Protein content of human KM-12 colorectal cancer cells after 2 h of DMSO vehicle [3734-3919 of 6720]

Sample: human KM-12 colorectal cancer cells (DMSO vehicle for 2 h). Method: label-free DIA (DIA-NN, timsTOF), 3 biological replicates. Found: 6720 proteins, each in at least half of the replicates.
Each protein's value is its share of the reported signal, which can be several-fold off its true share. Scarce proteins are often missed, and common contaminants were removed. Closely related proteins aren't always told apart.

3734. Lysine-specific demethylase RSBN1L (RSBN1L) [Q6PCB5]	32 ppm
3735. Kallikrein-10 (KLK10) [O43240]	32 ppm
3736. Glyoxylate reductase/hydroxypyruvate reductase (GRHPR) [Q9UBQ7]	32 ppm
3737. AT-rich interactive domain-containing protein 1B (ARID1B) [Q8NFD5]	32 ppm
3738. Tumor protein D53 (TPD52L1) [Q16890]	32 ppm
3739. Trafficking protein particle complex subunit 1 (TRAPPC1) [Q9Y5R8]	32 ppm
3740. Calcium uptake protein 1, mitochondrial (MICU1) [Q9BPX6]	32 ppm
3741. Interferon regulatory factor 3 (IRF3) [Q14653]	32 ppm
3742. Ubiquitin carboxyl-terminal hydrolase isozyme L3 (UCHL3) [P15374]	32 ppm
3743. Protocadherin-1 (PCDH1) [Q08174]	32 ppm
3744. Small ribosomal subunit protein bS18m (MRPS18C) [Q9Y3D5]	32 ppm
3745. tRNA (guanine(37)-N(1))-methyltransferase (TRMT5) [Q32P41]	32 ppm
3746. Growth factor receptor-bound protein 10 (GRB10) [Q13322]	32 ppm
3747. ELKS/Rab6-interacting/CAST family member 1 (ERC1) [Q8IUD2]	32 ppm
3748. Sialidase-1 (NEU1) [Q99519]	32 ppm
3749. Thyroid receptor-interacting protein 11 (TRIP11) [Q15643]	32 ppm
3750. ER lumen protein-retaining receptor 3 (KDELR3) [O43731]	32 ppm
3751. (E3-independent) E2 ubiquitin-conjugating enzyme (UBE2O) [Q9C0C9]	32 ppm
3752. Argininosuccinate lyase (ASL) [P04424]	32 ppm
3753. Lysine-specific demethylase 4A (KDM4A) [O75164]	32 ppm
3754. Sodium channel modifier 1 (SCNM1) [Q9BWG6]	32 ppm
3755. Surfeit locus protein 6 (SURF6) [O75683]	32 ppm
3756. Liprin-beta-1 (PPFIBP1) [Q86W92]	32 ppm
3757. BMP-2-inducible protein kinase (BMP2K) [Q9NSY1]	32 ppm
3758. DnaJ homolog subfamily B member 4 (DNAJB4) [Q9UDY4]	32 ppm
3759. V-type proton ATPase subunit d 2 (ATP6V0D2) [Q8N8Y2]	32 ppm, detected in 2 of 3
3760. Lanosterol synthase (LSS) [P48449]	32 ppm
3761. Ankyrin repeat domain-containing protein 27 (ANKRD27) [Q96NW4]	32 ppm
3762. Peregrin (BRPF1) [P55201]	32 ppm
3763. tRNA (guanine-N(7)-)-methyltransferase (METTL1) [Q9UBP6]	32 ppm
3764. Transcription factor MafF (MAFF) [Q9ULX9]	32 ppm
3765. Dipeptidyl peptidase 9 (DPP9) [Q86TI2]	32 ppm
3766. Delta-1-pyrroline-5-carboxylate dehydrogenase, mitochondrial (ALDH4A1) [P30038]	32 ppm
3767. Ubiquitin-protein ligase E3C (UBE3C) [Q15386]	32 ppm
3768. Zinc finger MYM-type protein 2 (ZMYM2) [Q9UBW7]	32 ppm
3769. Proteasome assembly chaperone 2 (PSMG2) [Q969U7]	32 ppm
3770. Sarcolemmal membrane-associated protein (SLMAP) [Q14BN4]	32 ppm
3771. PHD and RING finger domain-containing protein 1 (PHRF1) [Q9P1Y6]	32 ppm
3772. Probable glutathione peroxidase 8 (GPX8) [Q8TED1]	32 ppm
3773. Probable cytosolic iron-sulfur protein assembly protein CIAO1 (CIAO1) [O76071]	32 ppm
3774. Retinol dehydrogenase 13 (RDH13) [Q8NBN7]	31 ppm
3775. Intermembrane lipid transfer protein VPS13C (VPS13C) [Q709C8]	31 ppm
3776. Protein AAR2 homolog (AAR2) [Q9Y312]	31 ppm
3777. Band 4.1-like protein 4B (EPB41L4B) [Q9H329]	31 ppm
3778. Kynurenine--oxoglutarate transaminase 3 (KYAT3) [Q6YP21]	31 ppm
3779. Equilibrative nucleoside transporter 1 (SLC29A1) [Q99808]	31 ppm
3780. Histone deacetylase complex subunit SAP30 (SAP30) [O75446]	31 ppm
3781. ADP-ribosylation factor-binding protein GGA1 (GGA1) [Q9UJY5]	31 ppm
3782. Protein LZIC (LZIC) [Q8WZA0]	31 ppm
3783. Serine hydrolase BPHL (BPHL) [Q86WA6]	31 ppm
3784. Galectin-8 (LGALS8) [O00214]	31 ppm
3785. Surfeit locus protein 1 (SURF1) [Q15526]	31 ppm
3786. Survival motor neuron protein (SMN1) [Q16637]	31 ppm
3787. Junctophilin-1 (JPH1) [Q9HDC5]	31 ppm
3788. Protein unc-13 homolog B (UNC13B) [O14795]	31 ppm
3789. Zinc finger CCHC domain-containing protein 2 (ZCCHC2) [Q9C0B9]	31 ppm
3790. Translation machinery-associated protein 16 (TMA16) [Q96EY4]	31 ppm
3791. 3'-5' exoribonuclease 1 (ERI1) [Q8IV48]	31 ppm
3792. Lysine-specific demethylase 4C (KDM4C) [Q9H3R0]	31 ppm
3793. Phosphoprotein associated with glycosphingolipid-enriched microdomains 1 (PAG1) [Q9NWQ8]	31 ppm
3794. Krueppel-like factor 4 (KLF4) [O43474]	31 ppm
3795. STING ER exit protein (STEEP1) [Q9H5V9]	31 ppm
3796. Epsin-1 (EPN1) [Q9Y6I3]	31 ppm
3797. Separin (ESPL1) [Q14674]	31 ppm
3798. Pseudouridylate synthase PUS7L (PUS7L) [Q9H0K6]	31 ppm
3799. Importin-9 (IPO9) [Q96P70]	31 ppm
3800. Nitric oxide-associated protein 1 (NOA1) [Q8NC60]	31 ppm
3801. Heat shock factor-binding protein 1 (HSBP1) [O75506]	31 ppm
3802. Dehydrogenase/reductase SDR family member 4 (DHRS4) [Q9BTZ2]	31 ppm
3803. Formin-binding protein 1-like (FNBP1L) [Q5T0N5]	31 ppm
3804. Ribosomal biogenesis factor (RBIS) [Q8N0T1]	31 ppm
3805. Polypeptide N-acetylgalactosaminyltransferase 4 (GALNT4) [Q8N4A0]	31 ppm
3806. UDP-glucuronosyltransferase 1A1 (UGT1A1) [P22309]	31 ppm
3807. Serine/threonine-protein phosphatase 4 regulatory subunit 1 (PPP4R1) [Q8TF05]	31 ppm
3808. S-phase kinase-associated protein 2 (SKP2) [Q13309]	31 ppm
3809. Membrane-associated guanylate kinase, WW and PDZ domain-containing protein 1 (MAGI1) [Q96QZ7]	31 ppm
3810. Anion exchange protein 2 (SLC4A2) [P04920]	31 ppm
3811. Glutathione synthetase (GSS) [P48637]	31 ppm
3812. RNA/RNP complex-1-interacting phosphatase (DUSP11) [O75319]	31 ppm
3813. Proline-rich protein 14 (PRR14) [Q9BWN1]	31 ppm
3814. Translation factor GUF1, mitochondrial (GUF1) [Q8N442]	31 ppm
3815. Ceramide transfer protein (CERT1) [Q9Y5P4]	31 ppm
3816. Gamma-tubulin complex component 6 (TUBGCP6) [Q96RT7]	31 ppm
3817. G/T mismatch-specific thymine DNA glycosylase (TDG) [Q13569]	31 ppm
3818. Vam6/Vps39-like protein (VPS39) [Q96JC1]	31 ppm
3819. TBC1 domain family member 4 (TBC1D4) [O60343]	31 ppm
3820. Charged multivesicular body protein 1b (CHMP1B) [Q7LBR1]	31 ppm
3821. Origin recognition complex subunit 6 (ORC6) [Q9Y5N6]	31 ppm
3822. Zinc finger protein with KRAB and SCAN domains 1 (ZKSCAN1) [P17029]	31 ppm
3823. Large ribosomal subunit protein bL32m (MRPL32) [Q9BYC8]	31 ppm
3824. CDKN2A-interacting protein (CDKN2AIP) [Q9NXV6]	31 ppm
3825. ARF GTPase-activating protein GIT1 (GIT1) [Q9Y2X7]	31 ppm
3826. Phosphatidylinositol 4-kinase type 2-beta (PI4K2B) [Q8TCG2]	31 ppm
3827. U5 small nuclear ribonucleoprotein TSSC4 (TSSC4) [Q9Y5U2]	31 ppm
3828. Leucine zipper transcription factor-like protein 1 (LZTFL1) [Q9NQ48]	31 ppm
3829. FAS-associated factor 1 (FAF1) [Q9UNN5]	31 ppm
3830. Lysosomal acid phosphatase (ACP2) [P11117]	31 ppm
3831. Mitochondrial potassium channel (CCDC51) [Q96ER9]	31 ppm
3832. Pericentrin (PCNT) [O95613]	31 ppm
3833. ARF GTPase-activating protein GIT2 (GIT2) [Q14161]	31 ppm
3834. Cadherin-17 (CDH17) [Q12864]	31 ppm
3835. Reticulophagy regulator 3 (RETREG3) [Q86VR2]	31 ppm
3836. TBC1 domain family member 10A (TBC1D10A) [Q9BXI6]	31 ppm
3837. Calcium-regulated heat-stable protein 1 (CARHSP1) [Q9Y2V2]	31 ppm
3838. ADP-ribosylhydrolase ARH3 (ADPRS) [Q9NX46]	31 ppm
3839. [F-actin]-monooxygenase MICAL3 (MICAL3) [Q7RTP6]	31 ppm
3840. Macoilin (MACO1) [Q8N5G2]	31 ppm
3841. Myeloid leukemia factor 2 (MLF2) [Q15773]	31 ppm
3842. Neurochondrin (NCDN) [Q9UBB6]	31 ppm
3843. KIF-binding protein (KIFBP) [Q96EK5]	31 ppm
3844. MICOS complex subunit MIC10 (MICOS10) [Q5TGZ0]	31 ppm
3845. Tyrosine-protein kinase Lck (LCK) [P06239]	31 ppm
3846. Centrin-2 (CETN2) [P41208]	31 ppm
3847. Spastin (SPAST) [Q9UBP0]	31 ppm
3848. DNA-directed RNA polymerase III subunit RPC4 (POLR3D) [P05423]	31 ppm
3849. Taperin (TPRN) [Q4KMQ1]	31 ppm
3850. Nucleolar protein 12 (NOL12) [Q9UGY1]	31 ppm
3851. Polyamine-transporting ATPase 13A2 (ATP13A2) [Q9NQ11]	31 ppm
3852. DNA repair protein XRCC4 (XRCC4) [Q13426]	31 ppm
3853. Tubulin-specific chaperone D (TBCD) [Q9BTW9]	30 ppm
3854. Mediator of RNA polymerase II transcription subunit 31 (MED31) [Q9Y3C7]	30 ppm
3855. Homer protein homolog 1 (HOMER1) [Q86YM7]	30 ppm
3856. Probable helicase senataxin (SETX) [Q7Z333]	30 ppm
3857. Hydroxymethylglutaryl-CoA synthase, cytoplasmic (HMGCS1) [Q01581]	30 ppm
3858. Serine protease HTRA2, mitochondrial (HTRA2) [O43464]	30 ppm
3859. General transcription factor IIH subunit 4 (GTF2H4) [Q92759]	30 ppm
3860. Vacuolar protein sorting-associated protein 8 homolog (VPS8) [Q8N3P4]	30 ppm
3861. Transcription initiation factor TFIID subunit 9B (TAF9B) [Q9HBM6]	30 ppm
3862. Elongator complex protein 5 (ELP5) [Q8TE02]	30 ppm
3863. Myomegalin (PDE4DIP) [Q5VU43]	30 ppm
3864. Histone deacetylase 3 (HDAC3) [O15379]	30 ppm
3865. Ragulator complex protein LAMTOR5 (LAMTOR5) [O43504]	30 ppm
3866. Glutamine-dependent NAD(+) synthetase (NADSYN1) [Q6IA69]	30 ppm
3867. Leukocyte receptor cluster member 9 (LENG9) [Q96B70]	30 ppm
3868. Prefoldin subunit 4 (PFDN4) [Q9NQP4]	30 ppm
3869. Serine/threonine-protein kinase PAK 1 (PAK1) [Q13153]	30 ppm
3870. Endoplasmic reticulum lectin 1 (ERLEC1) [Q96DZ1]	30 ppm
3871. Nuclear receptor corepressor 2 (NCOR2) [Q9Y618]	30 ppm
3872. Cyclin-L1 (CCNL1) [Q9UK58]	30 ppm
3873. E3 ubiquitin-protein ligase RNF128 (RNF128) [Q8TEB7]	30 ppm
3874. Phosphatidylinositol 3-kinase catalytic subunit type 3 (PIK3C3) [Q8NEB9]	30 ppm
3875. Guanine nucleotide exchange factor VAV2 (VAV2) [P52735]	30 ppm
3876. Kinesin-like protein KIF3A (KIF3A) [Q9Y496]	30 ppm
3877. Cysteine desulfurase (NFS1) [Q9Y697]	30 ppm
3878. MAP kinase-activated protein kinase 5 (MAPKAPK5) [Q8IW41]	30 ppm
3879. Zinc finger protein 525 (ZNF525) [Q8N782]	30 ppm
3880. WW domain-containing adapter protein with coiled-coil (WAC) [Q9BTA9]	30 ppm
3881. Tubulin-folding cofactor B (TBCB) [Q99426]	30 ppm
3882. Vesicle transport through interaction with t-SNAREs homolog 1B (VTI1B) [Q9UEU0]	30 ppm
3883. Inositol hexakisphosphate and diphosphoinositol-pentakisphosphate kinase 2 (PPIP5K2) [O43314]	30 ppm
3884. Neurotrypsin (PRSS12) [P56730]	30 ppm
3885. Protein wntless homolog (WLS) [Q5T9L3]	30 ppm
3886. O-phosphoseryl-tRNA(Sec) selenium transferase (SEPSECS) [Q9HD40]	30 ppm
3887. Vacuolar protein sorting-associated protein 26B (VPS26B) [Q4G0F5]	30 ppm
3888. 2'-5'-oligoadenylate synthase 1 (OAS1) [P00973]	30 ppm
3889. Ribonuclease P protein subunit p29 (POP4) [O95707]	30 ppm
3890. GRIP1-associated protein 1 (GRIPAP1) [Q4V328]	30 ppm
3891. Glypican-4 (GPC4) [O75487]	30 ppm
3892. BH3-interacting domain death agonist (BID) [P55957]	30 ppm
3893. Transcription initiation factor TFIID subunit 2 (TAF2) [Q6P1X5]	30 ppm
3894. Epidermal growth factor receptor kinase substrate 8-like protein 2 (EPS8L2) [Q9H6S3]	30 ppm
3895. Arrestin domain-containing protein 1 (ARRDC1) [Q8N5I2]	30 ppm
3896. Syntaxin-8 (STX8) [Q9UNK0]	30 ppm
3897. Elongin-A (ELOA) [Q14241]	30 ppm
3898. Protein kinase C delta type (PRKCD) [Q05655]	30 ppm
3899. Polyamine-transporting ATPase 13A3 (ATP13A3) [Q9H7F0]	30 ppm
3900. NADH-cytochrome b5 reductase 1 (CYB5R1) [Q9UHQ9]	30 ppm
3901. E3 ubiquitin-protein ligase MYCBP2 (MYCBP2) [O75592]	30 ppm
3902. cAMP-dependent protein kinase type I-alpha regulatory subunit (PRKAR1A) [P10644]	30 ppm
3903. ER lumen protein-retaining receptor 2 (KDELR2) [P33947]	30 ppm
3904. Mediator of RNA polymerase II transcription subunit 18 (MED18) [Q9BUE0]	30 ppm
3905. Tonsoku-like protein (TONSL) [Q96HA7]	30 ppm
3906. BET1-like protein (BET1L) [Q9NYM9]	30 ppm
3907. ADP-dependent glucokinase (ADPGK) [Q9BRR6]	30 ppm
3908. Activating transcription factor 7-interacting protein 1 (ATF7IP) [Q6VMQ6]	30 ppm
3909. 45 kDa calcium-binding protein (SDF4) [Q9BRK5]	30 ppm
3910. Acetoacetyl-CoA synthetase (AACS) [Q86V21]	30 ppm
3911. Selenocysteine lyase (SCLY) [Q96I15]	30 ppm
3912. Rap guanine nucleotide exchange factor 6 (RAPGEF6) [Q8TEU7]	30 ppm
3913. Protein GOLM2 (GOLM2) [Q6P4E1]	30 ppm
3914. Ubiquitin-like modifier-activating enzyme ATG7 (ATG7) [O95352]	30 ppm
3915. Lysophospholipid acyltransferase LPCAT4 (LPCAT4) [Q643R3]	30 ppm
3916. Leiomodin-2 (LMOD2) [Q6P5Q4]	30 ppm
3917. Golgin subfamily A member 7 (GOLGA7) [Q7Z5G4]	30 ppm
3918. Methionine--tRNA ligase, mitochondrial (MARS2) [Q96GW9]	30 ppm
3919. Breakpoint cluster region protein (BCR) [P11274]	30 ppm